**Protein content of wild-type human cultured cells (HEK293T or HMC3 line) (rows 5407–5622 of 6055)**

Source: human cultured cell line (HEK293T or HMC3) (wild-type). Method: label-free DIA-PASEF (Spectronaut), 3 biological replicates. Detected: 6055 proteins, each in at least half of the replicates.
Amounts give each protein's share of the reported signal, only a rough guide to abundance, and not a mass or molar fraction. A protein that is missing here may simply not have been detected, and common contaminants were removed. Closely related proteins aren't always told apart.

rank,gene name,description,abundance (ppm),seen in
5407,CEP290,Centrosomal protein of 290 kDa,7.8,3/3
5408,KYAT1,Kynurenine--oxoglutarate transaminase 1,7.8,3/3
5409,PIP4K2B,Phosphatidylinositol 5-phosphate 4-kinase type-2 beta,7.8,3/3
5410,CENPS,Centromere protein S,7.8,3/3
5411,SELENOF,Selenoprotein F,7.8,3/3
5412,ERICH1,Glutamate-rich protein 1,7.8,3/3
5413,POLR1H,DNA-directed RNA polymerase I subunit RPA12,7.8,3/3
5414,ANGEL2,Protein angel homolog 2,7.8,3/3
5415,RPP25,Ribonuclease P protein subunit p25,7.8,3/3
5416,TIMM10B,Mitochondrial import inner membrane translocase subunit Tim10 B,7.8,3/3
5417,BBLN,Bublin coiled-coil protein,7.8,2/3
5418,PNMA2,Paraneoplastic antigen Ma2,7.7,3/3
5419,NR2C1,Nuclear receptor subfamily 2 group C member 1,7.7,3/3
5420,IBTK,Inhibitor of Bruton tyrosine kinase,7.7,3/3
5421,NADK,NAD kinase,7.7,3/3
5422,TMT1B,Thiol S-methyltransferase TMT1B,7.7,3/3
5423,MPDZ,Multiple PDZ domain protein,7.7,3/3
5424,ERVK3-1,Endogenous retrovirus group K3 member 1,7.7,3/3
5425,FOXO3,Forkhead box protein O3,7.7,3/3
5426,TICAM2/TMED7,TIR domain-containing adapter molecule 2,7.7,3/3
5427,BMP2K,BMP-2-inducible protein kinase,7.7,3/3
5428,SCML1,Sex comb on midleg-like protein 1,7.7,3/3
5429,E2F6,Transcription factor E2F6,7.6,3/3
5430,AP4B1,AP-4 complex subunit beta-1,7.6,3/3
5431,MSL1,Male-specific lethal 1 homolog,7.6,3/3
5432,PIKFYVE,1-phosphatidylinositol 3-phosphate 5-kinase,7.6,3/3
5433,SINHCAF,SIN3-HDAC complex-associated factor,7.6,3/3
5434,DNAAF2,Protein kintoun,7.6,3/3
5435,SURF1,Surfeit locus protein 1,7.6,3/3
5436,ZHX3,Zinc fingers and homeoboxes protein 3,7.6,3/3
5437,MCCC1,"Methylcrotonoyl-CoA carboxylase subunit alpha, mitochondrial",7.6,3/3
5438,GUSB,Beta-glucuronidase,7.6,3/3
5439,REPIN1,DNA-binding protein REPIN1,7.6,3/3
5440,GXYLT1,Glucoside xylosyltransferase 1,7.6,3/3
5441,DHTKD1,2-oxoadipate dehydrogenase complex component E1,7.6,3/3
5442,PPP1R13L,RelA-associated inhibitor,7.6,3/3
5443,CCP110,Centriolar coiled-coil protein of 110 kDa,7.6,3/3
5444,CLASRP,CLK4-associating serine/arginine rich protein,7.5,3/3
5445,METTL8,"tRNA N(3)-cytidine methyltransferase METTL8, mitochondrial",7.5,3/3
5446,ADA,Adenosine deaminase,7.5,3/3
5447,HEATR5A,HEAT repeat-containing protein 5A,7.5,3/3
5448,POFUT2,GDP-fucose protein O-fucosyltransferase 2,7.5,3/3
5449,CEP170B,Centrosomal protein of 170 kDa protein B,7.5,3/3
5450,TAF1C,TATA box-binding protein-associated factor RNA polymerase I subunit C,7.5,3/3
5451,KAT14,Cysteine-rich protein 2-binding protein,7.5,3/3
5452,UBTD2,Ubiquitin domain-containing protein 2,7.5,3/3
5453,RNF169,E3 ubiquitin-protein ligase RNF169,7.5,3/3
5454,NRGN,Neurogranin,7.5,3/3
5455,ACBD7,Acyl-CoA-binding domain-containing protein 7,7.4,3/3
5456,EXT2,Exostosin-2,7.4,3/3
5457,TWNK,Twinkle mtDNA helicase,7.4,3/3
5458,ZFAND5,AN1-type zinc finger protein 5,7.4,3/3
5459,ITGA6,Integrin alpha-6,7.4,3/3
5460,HMGXB4,HMG domain-containing protein 4,7.4,3/3
5461,HSD17B8,(3R)-3-hydroxyacyl-CoA dehydrogenase,7.4,3/3
5462,OSGEPL1,"tRNA N6-adenosine threonylcarbamoyltransferase, mitochondrial",7.4,3/3
5463,ZRSR2P1/ZRSR2,U2 small nuclear ribonucleoprotein auxiliary factor 35 kDa subunit-related protein 1,7.4,3/3
5464,TIAM1,Rho guanine nucleotide exchange factor TIAM1,7.4,3/3
5465,IFNGR1,Interferon gamma receptor 1,7.4,3/3
5466,MARK1,Serine/threonine-protein kinase MARK1,7.4,3/3
5467,SNAP47,Synaptosomal-associated protein 47,7.4,3/3
5468,USP30,Ubiquitin carboxyl-terminal hydrolase 30,7.4,3/3
5469,SRR,Serine racemase,7.4,3/3
5470,RBM45,RNA-binding protein 45,7.4,3/3
5471,GPC1,Glypican-1,7.4,3/3
5472,NECTIN3,Nectin-3,7.4,3/3
5473,HLCS,Biotin--protein ligase,7.3,3/3
5474,DYNLT3,Dynein light chain Tctex-type 3,7.3,3/3
5475,ARHGEF10,Rho guanine nucleotide exchange factor 10,7.3,3/3
5476,CENPO,Centromere protein O,7.3,3/3
5477,HMGCR,3-hydroxy-3-methylglutaryl-coenzyme A reductase,7.3,3/3
5478,PWWP3A,PWWP domain-containing DNA repair factor 3A,7.3,3/3
5479,PPP1R35,Protein phosphatase 1 regulatory subunit 35,7.3,3/3
5480,AMDHD2,N-acetylglucosamine-6-phosphate deacetylase,7.3,3/3
5481,HOMER2,Homer protein homolog 2,7.3,3/3
5482,SLC25A32,Solute carrier family 25 member 32,7.3,3/3
5483,RPUSD4,"Pseudouridylate synthase RPUSD4, mitochondrial",7.3,3/3
5484,KIF3B,Kinesin-like protein KIF3B,7.3,3/3
5485,SLC7A11,Cystine/glutamate transporter,7.3,3/3
5486,MNT,Max-binding protein MNT,7.3,3/3
5487,COX18,"Cytochrome c oxidase assembly protein COX18, mitochondrial",7.2,3/3
5488,CAMK4,Calcium/calmodulin-dependent protein kinase type IV,7.2,3/3
5489,KCTD9,BTB/POZ domain-containing protein KCTD9,7.2,3/3
5490,FAM76B,Protein FAM76B,7.2,3/3
5491,ZNF445,Zinc finger protein 445,7.2,3/3
5492,TDRD7,Tudor domain-containing protein 7,7.2,3/3
5493,SENP8,Sentrin-specific protease 8,7.2,3/3
5494,NAB2,NGFI-A-binding protein 2,7.2,3/3
5495,NKX2-5,Homeobox protein Nkx-2.5,7.2,3/3
5496,MAGI1,"Membrane-associated guanylate kinase, WW and PDZ domain-containing protein 1",7.2,3/3
5497,SEPTIN10,Septin-10,7.2,3/3
5498,EFR3A,Protein EFR3 homolog A,7.2,3/3
5499,BTBD2,BTB/POZ domain-containing protein 2,7.2,3/3
5500,KDM8,Bifunctional peptidase and arginyl-hydroxylase JMJD5,7.1,3/3
5501,UBN2,Ubinuclein-2,7.1,3/3
5502,PDCD7,Programmed cell death protein 7,7.1,3/3
5503,NEURL4,Neuralized-like protein 4,7.1,3/3
5504,SUMF1,Formylglycine-generating enzyme,7.1,3/3
5505,PUS3,tRNA pseudouridine(38/39) synthase,7.1,3/3
5506,ATF2,Cyclic AMP-dependent transcription factor ATF-2,7.1,3/3
5507,RTN1,Reticulon-1,7.1,3/3
5508,SNRNP48,U11/U12 small nuclear ribonucleoprotein 48 kDa protein,7.1,3/3
5509,RBSN,Rabenosyn-5,7.1,3/3
5510,ATAT1,Alpha-tubulin N-acetyltransferase 1,7.1,3/3
5511,CCDC85B,Coiled-coil domain-containing protein 85B,7.1,3/3
5512,USF1,Upstream stimulatory factor 1,7.1,3/3
5513,TMEM38B,Trimeric intracellular cation channel type B,7.1,3/3
5514,TASOR2,Protein TASOR 2,7.1,3/3
5515,DLGAP4,Disks large-associated protein 4,7.1,3/3
5516,DNAJC5,DnaJ homolog subfamily C member 5,7.1,3/3
5517,USP3,Ubiquitin carboxyl-terminal hydrolase 3,7,3/3
5518,MEIS1,Homeobox protein Meis1,7,3/3
5519,PBX3,Pre-B-cell leukemia transcription factor 3,7,3/3
5520,YIPF3,Protein YIPF3,7,3/3
5521,ALKBH7,"Alpha-ketoglutarate-dependent dioxygenase alkB homolog 7, mitochondrial",7,3/3
5522,IGSF3,Immunoglobulin superfamily member 3,7,3/3
5523,SLC25A15,Mitochondrial ornithine transporter 1,7,3/3
5524,MAGEB2,Melanoma-associated antigen B2,7,3/3
5525,ZMIZ2,Zinc finger MIZ domain-containing protein 2,7,3/3
5526,HOXA13,Homeobox protein Hox-A13,7,3/3
5527,VANGL1,Vang-like protein 1,7,3/3
5528,ITGA2,Integrin alpha-2,7,3/3
5529,I6MBV4,receptor protein-tyrosine kinase,7,3/3
5530,GNB4,Guanine nucleotide-binding protein subunit beta-4,7,3/3
5531,PIK3R3,Phosphatidylinositol 3-kinase regulatory subunit gamma,6.9,3/3
5532,RSAD1,"Radical S-adenosyl methionine domain-containing protein 1, mitochondrial",6.9,3/3
5533,SLC25A14,Brain mitochondrial carrier protein 1,6.9,3/3
5534,TRPS1,Zinc finger transcription factor Trps1,6.9,3/3
5535,AKAP10,"A-kinase anchor protein 10, mitochondrial",6.9,3/3
5536,ESRRA,Steroid hormone receptor ERR1,6.9,3/3
5537,TBCK,TBC domain-containing protein kinase-like protein,6.9,3/3
5538,RIC8B,Chaperone Ric-8B,6.9,3/3
5539,PI4K2B,Phosphatidylinositol 4-kinase type 2-beta,6.9,3/3
5540,TM9SF4,Transmembrane 9 superfamily member 4,6.9,3/3
5541,NDUFA6,NADH dehydrogenase [ubiquinone] 1 alpha subcomplex subunit 6,6.9,3/3
5542,PDLIM4,PDZ and LIM domain protein 4,6.9,3/3
5543,GATA4,Transcription factor GATA-4,6.9,3/3
5544,CABIN1,Calcineurin-binding protein cabin-1,6.9,3/3
5545,MTFR2,Mitochondrial fission regulator 2,6.9,3/3
5546,HOXA5,Homeobox protein Hox-A5,6.9,3/3
5547,PHYHD1,Phytanoyl-CoA dioxygenase domain-containing protein 1,6.9,3/3
5548,PHC1,Polyhomeotic-like protein 1,6.9,3/3
5549,KIF20B,Kinesin-like protein KIF20B,6.9,3/3
5550,MED26,Mediator of RNA polymerase II transcription subunit 26,6.9,3/3
5551,PKMYT1,Membrane-associated tyrosine- and threonine-specific cdc2-inhibitory kinase,6.8,3/3
5552,PPP1R11,E3 ubiquitin-protein ligase PPP1R11,6.8,3/3
5553,OGFOD3,2-oxoglutarate and iron-dependent oxygenase domain-containing protein 3,6.8,2/3
5554,DHDDS,Dehydrodolichyl diphosphate synthase complex subunit DHDDS,6.8,3/3
5555,PRDM10,PR domain zinc finger protein 10,6.8,3/3
5556,ASMTL,Probable bifunctional dTTP/UTP pyrophosphatase/methyltransferase protein,6.8,3/3
5557,SPG7,Mitochondrial inner membrane m-AAA protease component paraplegin,6.8,3/3
5558,SDHAF3,"Succinate dehydrogenase assembly factor 3, mitochondrial",6.8,3/3
5559,IL17RA,Interleukin-17 receptor A,6.8,3/3
5560,DENND11,DENN domain-containing protein 11,6.8,3/3
5561,XXYLT1,Xyloside xylosyltransferase 1,6.7,3/3
5562,ARL13B,ADP-ribosylation factor-like protein 13B,6.7,3/3
5563,MADD,MAP kinase-activating death domain protein,6.7,3/3
5564,KDM4B,Lysine-specific demethylase 4B,6.7,3/3
5565,WDTC1,WD and tetratricopeptide repeats protein 1,6.7,3/3
5566,SECISBP2,Selenocysteine insertion sequence-binding protein 2,6.7,3/3
5567,MAGED4,Melanoma-associated antigen D4,6.7,3/3
5568,ANGEL1,Protein angel homolog 1,6.7,3/3
5569,ERCC6,DNA excision repair protein ERCC-6,6.7,3/3
5570,OFD1,Centriole and centriolar satellite protein OFD1,6.7,3/3
5571,ERCC5,DNA excision repair protein ERCC-5,6.7,3/3
5572,MFSD8,Major facilitator superfamily domain containing 8,6.7,3/3
5573,AKT1,RAC-alpha serine/threonine-protein kinase,6.7,3/3
5574,CEBPB,CCAAT/enhancer-binding protein beta,6.6,3/3
5575,ELF2,ETS-related transcription factor Elf-2,6.6,3/3
5576,SP2,Transcription factor Sp2,6.6,3/3
5577,DLX6,Homeobox protein DLX-6,6.6,3/3
5578,GORASP1,Golgi reassembly-stacking protein 1,6.6,3/3
5579,A0A6Q8PF18,Tripartite motif-containing protein 2,6.6,3/3
5580,VPS41,Vacuolar protein sorting-associated protein 41 homolog,6.6,3/3
5581,TAP1,ABC-type antigen peptide transporter,6.5,3/3
5582,COQ5,"2-methoxy-6-polyprenyl-1,4-benzoquinol methylase, mitochondrial",6.5,3/3
5583,WDR35,WD repeat-containing protein 35,6.5,3/3
5584,KCMF1,E3 ubiquitin-protein ligase KCMF1,6.5,3/3
5585,UACA,Uveal autoantigen with coiled-coil domains and ankyrin repeats,6.5,3/3
5586,BARD1,BRCA1-associated RING domain protein 1,6.5,3/3
5587,WDR81,WD repeat-containing protein 81,6.5,3/3
5588,UBR3,E3 ubiquitin-protein ligase UBR3,6.5,3/3
5589,METTL15,12S rRNA N(4)-cytidine methyltransferase METTL15,6.5,3/3
5590,TXNDC15,Thioredoxin domain-containing protein 15,6.4,3/3
5591,RPS6KA5,Ribosomal protein S6 kinase alpha-5,6.4,3/3
5592,RILPL1,RILP-like protein 1,6.4,3/3
5593,BLTP3A,Bridge-like lipid transfer protein family member 3A,6.4,3/3
5594,SHB,SH2 domain-containing adapter protein B,6.4,3/3
5595,MINK1,Misshapen-like kinase 1,6.4,3/3
5596,C7orf25,UPF0415 protein C7orf25,6.4,3/3
5597,TXNL4B,Thioredoxin-like protein 4B,6.4,3/3
5598,CDCA7,Cell division cycle-associated protein 7,6.4,3/3
5599,ODF2,Outer dense fiber protein 2,6.4,3/3
5600,CEP192,Centrosomal protein of 192 kDa,6.4,3/3
5601,ANKRD11,Ankyrin repeat domain-containing protein 11,6.4,3/3
5602,KLRG2,Killer cell lectin-like receptor subfamily G member 2,6.4,3/3
5603,FOXO1,Forkhead box protein O1,6.3,3/3
5604,B4DMA3,Phosphoinositide phospholipase C,6.3,3/3
5605,HASPIN,Serine/threonine-protein kinase haspin,6.3,3/3
5606,ABR,Active breakpoint cluster region-related protein,6.3,3/3
5607,PPM1E,Protein phosphatase 1E,6.3,3/3
5608,KDM4A,Lysine-specific demethylase 4A,6.3,3/3
5609,SIX4,Homeobox protein SIX4,6.3,3/3
5610,COQ8B,"Atypical kinase COQ8B, mitochondrial",6.3,3/3
5611,TYW3,tRNA wybutosine-synthesizing protein 3 homolog,6.3,3/3
5612,BCORL1,BCL-6 corepressor-like protein 1,6.3,3/3
5613,B2M,Beta-2-microglobulin,6.3,3/3
5614,SEC62,Translocation protein SEC62,6.2,3/3
5615,FRYL,Protein furry homolog-like,6.2,3/3
5616,IGF1R,Insulin-like growth factor 1 receptor,6.2,3/3
5617,OSBPL6,Oxysterol-binding protein-related protein 6,6.2,3/3
5618,AGPAT5,1-acyl-sn-glycerol-3-phosphate acyltransferase epsilon,6.2,3/3
5619,ARV1,Protein ARV1,6.2,3/3
5620,LRRC8C,Volume-regulated anion channel subunit LRRC8C,6.2,3/3
5621,SLC12A9,Solute carrier family 12 member 9,6.2,3/3
5622,BRD1,Bromodomain-containing protein 1,6.2,3/3